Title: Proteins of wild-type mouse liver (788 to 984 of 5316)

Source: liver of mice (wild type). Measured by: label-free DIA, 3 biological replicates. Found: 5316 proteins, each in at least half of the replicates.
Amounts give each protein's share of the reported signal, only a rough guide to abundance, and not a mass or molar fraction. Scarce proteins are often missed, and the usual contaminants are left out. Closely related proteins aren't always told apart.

Upf1, Regulator of nonsense transcripts 1 [0.024%]
Cyp2c38, Cytochrome P450 2C38 [0.024%]
Mpc1, Mitochondrial pyruvate carrier 1 [0.024%]
Aox1, Aldehyde oxidase 1 [0.024%]
Slco1b2, Solute carrier organic anion transporter family member 1B2 [0.024%]
Plec, Plectin [0.024%]
Cdh2, Cadherin-2 [0.024%]
Thnsl2, Threonine synthase-like 2 [0.024%]
Serpina1e, Alpha-1-antitrypsin 1-5 [0.024%]
Dnaja2, DnaJ homolog subfamily A member 2 [0.024%]
Bche, Cholinesterase [0.024%]
Fam210b, Protein FAM210B, mitochondrial [0.024%]
Psmb8, Proteasome subunit beta type-8 [0.024%]
Cyp3a25, Cytochrome P450 3A25 [0.024%]
Cct8, T-complex protein 1 subunit theta [0.024%]
Matr3, Matrin-3 [0.024%]
Vim, Vimentin [0.024%]
Rbbp9, Serine hydrolase RBBP9 [0.024%]
Pon3, Serum paraoxonase/lactonase 3 [0.024%]
Letm1, Mitochondrial proton/calcium exchanger protein [0.024%]
Ugt1a6, UDP-glucuronosyltransferase 1A6 [0.023%]
Gne, Bifunctional UDP-N-acetylglucosamine 2-epimerase/N-acetylmannosamine kinase [0.023%]
Scrn3, Secernin-3 [0.023%]
Eppk1, Epiplakin [0.023%]
Txndc12, Thioredoxin domain-containing protein 12 [0.023%]
Tln1, Talin-1 [0.023%]
Acad8, Isobutyryl-CoA dehydrogenase, mitochondrial [0.023%]
Sqstm1, Sequestosome-1 [0.023%]
Gsr, Glutathione reductase, mitochondrial [0.023%]
Flnb, Filamin-B [0.023%]
Iigp1, Interferon-inducible GTPase 1 [0.023%]
Rmdn3, Regulator of microtubule dynamics protein 3 [0.023%]
Cenpv, Centromere protein V [0.023%]
Anxa4, Annexin A4 [0.023%]
Erap1, Endoplasmic reticulum aminopeptidase 1 [0.023%]
Rap1b, Ras-related protein Rap-1b [0.023%]
Psmb6, Proteasome subunit beta type-6 [0.023%]
Bola1, BolA-like protein 1 [0.023%]
Arpc2, Actin-related protein 2/3 complex subunit 2 [0.023%]
Ndufs5, NADH dehydrogenase [ubiquinone] iron-sulfur protein 5 [0.023%]
Slc25a15, Mitochondrial ornithine transporter 1 [0.023%]
Sptan1, Spectrin alpha chain, non-erythrocytic 1 [0.023%]
Psmd13, 26S proteasome non-ATPase regulatory subunit 13 [0.023%]
Hp, Haptoglobin [0.023%]
Ndufs6, NADH dehydrogenase [ubiquinone] iron-sulfur protein 6, mitochondrial [0.023%]
Pcyox1, Prenylcysteine oxidase 1 [0.023%]
Eif4g1, Eukaryotic translation initiation factor 4 gamma 1 [0.023%]
Rars1, Arginine--tRNA ligase, cytoplasmic [0.023%]
Ech1, Delta(3,5)-Delta(2,4)-dienoyl-CoA isomerase, mitochondrial [0.023%]
Get3, ATPase GET3 [0.023%]
Nipsnap1, Protein NipSnap homolog 1 [0.023%]
Gsta2, Glutathione S-transferase A2 [0.022%]
Echdc1, Ethylmalonyl-CoA decarboxylase [0.022%]
Psma3, Proteasome subunit alpha type-3 [0.022%]
Lgals1, Galectin-1 [0.022%]
Cmpk1, UMP-CMP kinase [0.022%]
Lmna, Prelamin-A/C [0.022%]
Gstm2, Glutathione S-transferase Mu 2 [0.022%]
Ncl, Nucleolin [0.022%]
Tardbp, TAR DNA-binding protein 43 [0.022%]
Heatr5b, HEAT repeat-containing protein 5B [0.022%]
Tpm3, Tropomyosin alpha-3 chain [0.022%]
Hm13, Signal peptide peptidase [0.022%]
Rab9a, Ras-related protein Rab-9A [0.022%]
Rpl18, Large ribosomal subunit protein eL18 [0.022%]
Bcap31, B-cell receptor-associated protein 31 [0.022%]
Picalm, Phosphatidylinositol-binding clathrin assembly protein [0.022%]
Sult1a1, Sulfotransferase 1A1 [0.022%]
Rab10, Ras-related protein Rab-10 [0.022%]
Htatip2, Protein HTATIP2 [0.022%]
Hsd17b12, Very-long-chain 3-oxoacyl-CoA reductase [0.022%]
Gnpnat1, Glucosamine 6-phosphate N-acetyltransferase [0.022%]
Ldah, Lipid droplet-associated hydrolase [0.022%]
Apool, MICOS complex subunit Mic27 [0.022%]
Lrrc59, Leucine-rich repeat-containing protein 59 [0.022%]
Htt, Huntingtin [0.022%]
Acsm3, Acyl-coenzyme A synthetase ACSM3, mitochondrial [0.022%]
Pex11b, Peroxisomal membrane protein 11B [0.022%]
Capza2, F-actin-capping protein subunit alpha-2 [0.021%]
Slc25a4, ADP/ATP translocase 1 [0.021%]
Psmd6, 26S proteasome non-ATPase regulatory subunit 6 [0.021%]
Pdcd4, Programmed cell death protein 4 [0.021%]
Ube2v1, Ubiquitin-conjugating enzyme E2 variant 1 [0.021%]
Psap, Prosaposin [0.021%]
Urad, 2-oxo-4-hydroxy-4-carboxy-5-ureidoimidazoline decarboxylase [0.021%]
Arcn1, Coatomer subunit delta [0.021%]
Timm50, Mitochondrial import inner membrane translocase subunit TIM50 [0.021%]
H1-0, Histone H1.0 [0.021%]
Pias4, E3 SUMO-protein ligase PIAS4 [0.021%]
Erp29, Endoplasmic reticulum resident protein 29 [0.021%]
Fkbp4, Peptidyl-prolyl cis-trans isomerase FKBP4 [0.021%]
Nt5c, 5'(3')-deoxyribonucleotidase, cytosolic type [0.021%]
As3mt, Arsenite methyltransferase [0.021%]
Cluh, Clustered mitochondria protein homolog [0.021%]
Nat8f2, N-acetyltransferase family 8 member 2 [0.021%]
Ido2, Indoleamine 2,3-dioxygenase 2 [0.021%]
Faah, Fatty-acid amide hydrolase 1 [0.021%]
Txnrd1, Thioredoxin reductase 1, cytoplasmic [0.021%]
Tagln2, Transgelin-2 [0.021%]
Atox1, Copper transport protein ATOX1 [0.021%]
Serbp1, SERPINE1 mRNA-binding protein 1 [0.021%]
Skp1, S-phase kinase-associated protein 1 [0.021%]
Hao1, 2-Hydroxyacid oxidase 1 [0.021%]
Gorasp2, Golgi reassembly-stacking protein 2 [0.021%]
Spcs1, Signal peptidase complex subunit 1 [0.02%]
St13, Hsc70-interacting protein [0.02%]
Twf1, Twinfilin-1 [0.02%]
Psmc6, 26S proteasome regulatory subunit 10B [0.02%]
Lipa, Lysosomal acid lipase/cholesteryl ester hydrolase [0.02%]
Rpl26, Large ribosomal subunit protein uL24 [0.02%]
Rab5b, Ras-related protein Rab-5B [0.02%]
Nomo1, BOS complex subunit NOMO1 [0.02%]
Gldc, Glycine dehydrogenase (decarboxylating), mitochondrial [0.02%]
Drg2, Developmentally-regulated GTP-binding protein 2 [0.02%]
Hnrnpc, Heterogeneous nuclear ribonucleoproteins C1/C2 [0.02%]
Msn, Moesin [0.02%]
Rps29, Small ribosomal subunit protein uS14 [0.02%]
Hmgb2, High mobility group protein B2 [0.02%]
Eif3b, Eukaryotic translation initiation factor 3 subunit B [0.02%]
Cuta, Protein CutA [0.02%]
Uqcrh, Cytochrome b-c1 complex subunit 6, mitochondrial [0.02%]
Ufc1, Ubiquitin-fold modifier-conjugating enzyme 1 [0.02%]
Dhx9, ATP-dependent RNA helicase A [0.02%]
Wdr1, WD repeat-containing protein 1 [0.02%]
Septin9, Septin-9 [0.02%]
Pmpca, Mitochondrial-processing peptidase subunit alpha [0.02%]
Elovl2, Very long chain fatty acid elongase 2 [0.02%]
Slc38a3, Sodium-coupled neutral amino acid transporter 3 [0.02%]
Uso1, General vesicular transport factor p115 [0.02%]
Acad9, Complex I assembly factor ACAD9, mitochondrial [0.02%]
Mtch2, Mitochondrial carrier homolog 2 [0.02%]
Syncrip, Heterogeneous nuclear ribonucleoprotein Q [0.02%]
Slc4a1, Band 3 anion transport protein [0.02%]
Mlec, Malectin [0.02%]
Ap2s1, AP-2 complex subunit sigma [0.02%]
Iyd, Iodotyrosine deiodinase 1 [0.02%]
Pfkfb1, 6-phosphofructo-2-kinase/fructose-2,6-bisphosphatase 1 [0.02%]
Myo1b, Unconventional myosin-Ib [0.02%]
Ctsz, Cathepsin Z [0.02%]
Huwe1, E3 ubiquitin-protein ligase HUWE1 [0.02%]
Gckr, Glucokinase regulatory protein [0.019%]
Gfm1, Elongation factor G, mitochondrial [0.019%]
Hmox2, Heme oxygenase 2 [0.019%]
Eif3c, Eukaryotic translation initiation factor 3 subunit C [0.019%]
Ube2k, Ubiquitin-conjugating enzyme E2 K [0.019%]
Eif2s1, Eukaryotic translation initiation factor 2 subunit 1 [0.019%]
Prxl2a, Peroxiredoxin-like 2A [0.019%]
Psmd2, 26S proteasome non-ATPase regulatory subunit 2 [0.019%]
Atl3, Atlastin-3 [0.019%]
Etnppl, Ethanolamine-phosphate phospho-lyase [0.019%]
Sec22b, Vesicle-trafficking protein SEC22b [0.019%]
Dync1h1, Cytoplasmic dynein 1 heavy chain 1 [0.019%]
Snrpg, Small nuclear ribonucleoprotein G [0.019%]
Gfer, FAD-linked sulfhydryl oxidase ALR [0.019%]
Coq8a, Atypical kinase COQ8A, mitochondrial [0.019%]
Tmem126a, Transmembrane protein 126A [0.019%]
Rdh16, Retinol dehydrogenase 16 [0.019%]
Arpc1a, Actin-related protein 2/3 complex subunit 1A [0.019%]
Hspa4, Heat shock 70 kDa protein 4 [0.019%]
Ndufa5, NADH dehydrogenase [ubiquinone] 1 alpha subcomplex subunit 5 [0.019%]
Lmf1, Lipase maturation factor 1 [0.019%]
Dhtkd1, 2-oxoadipate dehydrogenase complex component E1 [0.019%]
Vwa5a, von Willebrand factor A domain-containing protein 5A [0.019%]
Ndufa11, NADH dehydrogenase [ubiquinone] 1 alpha subcomplex subunit 11 [0.019%]
Set, Protein SET [0.019%]
Cd82, CD82 antigen [0.019%]
Sh3bgrl, Adapter Sh3bgrl [0.019%]
Tmbim6, Bax inhibitor 1 [0.019%]
Farsa, Phenylalanine--tRNA ligase alpha subunit [0.019%]
Dusp3, Dual specificity protein phosphatase 3 [0.019%]
Ywhah, 14-3-3 protein eta [0.019%]
Anpep, Aminopeptidase N [0.019%]
Spcs2, Signal peptidase complex subunit 2 [0.019%]
Steap4, Metalloreductase STEAP4 [0.019%]
Rmdn1, Regulator of microtubule dynamics protein 1 [0.019%]
Lonp2, Lon protease homolog 2, peroxisomal [0.019%]
Cars1, Cysteine--tRNA ligase, cytoplasmic [0.019%]
Rnh1, Ribonuclease inhibitor [0.019%]
Psmd12, 26S proteasome non-ATPase regulatory subunit 12 [0.019%]
Anp32a, Acidic leucine-rich nuclear phosphoprotein 32 family member A [0.019%]
Nif3l1, NIF3-like protein 1 [0.019%]
Fahd2a, Oxaloacetate tautomerase Fahd2a, mitochondrial [0.019%]
Psmb3, Proteasome subunit beta type-3 [0.019%]
Rab5c, Ras-related protein Rab-5C [0.019%]
Ces1e, Carboxylesterase 1E [0.019%]
Preb, Guanine nucleotide-exchange factor SEC12 [0.019%]
Fads1, Acyl-CoA (8-3)-desaturase [0.019%]
Sec61b, Protein transport protein Sec61 subunit beta [0.019%]
Gclm, Glutamate--cysteine ligase regulatory subunit [0.018%]
Lrp1, Prolow-density lipoprotein receptor-related protein 1 [0.018%]
Ndufa7, NADH dehydrogenase [ubiquinone] 1 alpha subcomplex subunit 7 [0.018%]
Psma4, Proteasome subunit alpha type-4 [0.018%]
Kars1, Lysine--tRNA ligase [0.018%]
Cp, Ceruloplasmin [0.018%]
Hmga1, High mobility group protein HMG-I/HMG-Y [0.018%]
Acy1, Aminoacylase-1 [0.018%]
Aspg, 60 kDa lysophospholipase [0.018%]